Bos taurus BAG2 – BAG family molecular chaperone regulator 2

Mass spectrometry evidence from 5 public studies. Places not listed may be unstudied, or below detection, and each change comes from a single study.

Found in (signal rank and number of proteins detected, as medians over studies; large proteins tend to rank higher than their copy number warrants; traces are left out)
skeletal muscle — rank 660 of 940 (1 study)
MDBK cells (Bos taurus with Caprine alphaherpesvirus 1) — rank 1300 of 3100 (1 study)
MDBK cells — rank 1400 of 3100 (1 study)
kidney — rank 3100 of 5200 (1 study)

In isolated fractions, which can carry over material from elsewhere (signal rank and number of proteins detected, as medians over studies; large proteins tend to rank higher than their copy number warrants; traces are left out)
oviduct, decellularized extracellular matrix — rank 450 of 2500 (1 study)

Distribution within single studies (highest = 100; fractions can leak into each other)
oviduct decellularized extracellular matrix 100, endometrium decellularized extracellular matrix 18

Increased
primary bovine myoblast lines derived from skeletal muscle and expanded in culture; conventional differentiation medium vs undifferentiated myoblasts in myoblast medium: 2.8x (n=2)

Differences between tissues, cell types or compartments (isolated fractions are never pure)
Bos taurus decellularized extracellular matrix; endometrium vs oviduct: 5.3x lower (n=10)